## Rabbit reticulocyte lysate proteins co-purifying with Su9 presequence–DHFR versus DHFR alone

Mouse dihydrofolate reductase (DHFR) was synthesized in rabbit reticulocyte lysate either alone or fused to the presequence of subunit 9 of the Neurospora crassa ATP synthase (Su9), a classic, strong mitochondrial targeting signal. The products were pulled down with anti-DHFR antibodies under mild conditions, and co-purifying lysate proteins were identified. Proteins enriched with the fusion are candidates for cytosolic chaperones and targeting factors that bind the presequence.

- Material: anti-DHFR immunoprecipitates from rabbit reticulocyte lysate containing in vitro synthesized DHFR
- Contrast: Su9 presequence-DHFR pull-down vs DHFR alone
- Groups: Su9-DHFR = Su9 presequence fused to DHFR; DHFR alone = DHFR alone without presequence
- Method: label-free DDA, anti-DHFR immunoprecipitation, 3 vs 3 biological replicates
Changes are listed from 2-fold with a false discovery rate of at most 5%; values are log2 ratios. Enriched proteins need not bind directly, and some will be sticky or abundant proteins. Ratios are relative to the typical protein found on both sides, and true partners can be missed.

Of 1040 proteins compared, 58 were enriched.

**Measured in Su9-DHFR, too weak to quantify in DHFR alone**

| gene or accession | protein | replicates detected |
| --- | --- | --- |
| A0A5F9DTH8 | Heat shock protein family A (Hsp70) member 8 | 3/3 |
| RAB6A | RAB6A, member RAS oncogene family | 3/3 |
| BCL2L1 | Bcl-2-like protein 1 | 3/3 |
| EEFSEC | Eukaryotic elongation factor, selenocysteine-tRNA specific | 3/3 |
| CAPZB | F-actin-capping protein subunit beta | 3/3 |
| G1T464 | Histidine kinase/HSP90-like ATPase domain-containing protein | 3/3 |
| LPIN2 | phosphatidate phosphatase | 3/3 |
| UBE2Z | Ubiquitin conjugating enzyme E2 Z | 3/3 |
| KPNA6 | Importin subunit alpha | 3/3 |
| CIP2A | Cell proliferation regulating inhibitor of protein phosphatase 2A | 3/3 |
| A0A5F9DHM9 | Jupiter microtubule associated homolog 2 | 3/3 |
| CDC26 | Anaphase-promoting complex subunit CDC26 | 3/3 |
| ARMC6 | Armadillo repeat containing 6 | 3/3 |
| SETD3 | protein-histidine N-methyltransferase | 3/3 |
| DCP1A | 5-(N(7)-methylguanosine 5-triphospho)-[mRNA] hydrolase | 3/3 |
| GPN1 | GPN-loop GTPase | 3/3 |
| CSE1L | Exportin-2 | 3/3 |
| GBF1 | Golgi brefeldin A resistant guanine nucleotide exchange factor 1 | 3/3 |
| PARP9 | Poly(ADP-ribose) polymerase family member 9 | 3/3 |
| IPO4 | Importin 4 | 3/3 |
| G1SWW6 | Adaptor related protein complex 3 subunit sigma 1 | 3/3 |
| BLVRA | Biliverdin reductase A | 3/3 |
| FAM114A2 | Family with sequence similarity 114 member A2 | 3/3 |
| H2AJ | Histone H2A | 3/3 |
| PHPT1 | 14 kDa phosphohistidine phosphatase | 3/3 |
| A0A5F9DRB0 | LSM12 homolog | 3/3 |
| SERPINA6 | Corticosteroid-binding globulin | 3/3 |
| PAAF1 | Proteasomal ATPase associated factor 1 | 3/3 |
| SERPIND1 | Heparin cofactor 2 | 3/3 |
| DTYMK | dTMP kinase | 3/3 |
| PLAA | Phospholipase A2 activating protein | 3/3 |
| ADK | Adenosine kinase | 3/3 |
| LRRC20 | Leucine rich repeat containing 20 | 3/3 |
| NUDCD2 | NudC domain containing 2 | 3/3 |
| NUP153 | Nucleoporin 153 | 3/3 |
| PPAT | Amidophosphoribosyltransferase | 3/3 |
| LOC100346672 | Complement C3 | 3/3 |
| SMAD2 | Mothers against decapentaplegic homolog | 3/3 |
| EHD4 | EH domain containing 4 | 3/3 |
| NUP88 | Nucleoporin 88 | 3/3 |
| ILKAP | ILK associated serine/threonine phosphatase | 3/3 |
| SEC13 | SEC13 homolog, nuclear pore and COPII coat complex component | 3/3 |
| R3HCC1 | R3H domain-containing protein | 3/3 |
| EXOC3 | Exocyst complex component 3 | 3/3 |
| FBXO9 | F-box only protein | 3/3 |
| RAB5A | RAB5A, member RAS oncogene family | 3/3 |
| CUL5 | Cullin-5 | 3/3 |
| NUDCD1 | NudC domain-containing protein 1 | 3/3 |
| CFP | Complement factor properdin | 3/3 |
| PSMB10 | Proteasome subunit beta | 3/3 |
| CALCOCO1 | Calcium binding and coiled-coil domain 1 | 3/3 |
| SRSF3 | Serine and arginine rich splicing factor 3 | 3/3 |
| LRBA | LPS responsive beige-like anchor protein | 3/3 |
| ABCF3 | ATP binding cassette subfamily F member 3 | 3/3 |
| A0A5F9CMW6 | RING-type domain-containing protein | 3/3 |
| FIP1L1 | Pre-mRNA 3-end-processing factor FIP1 | 3/3 |
| LARP4B | HTH La-type RNA-binding domain-containing protein | 3/3 |
| RPAP3 | RNA polymerase II associated protein 3 | 3/3 |

Chaperone machinery stands out: HSPA8 (Hsc70), an HSP90-like ATPase domain protein and the TPR-containing Hsp90 co-chaperone RPAP3 were detected with the Su9 fusion but not with DHFR alone. Many enriched proteins were not detected in the DHFR-only pull-down, so their enrichment rests on signal in one group only.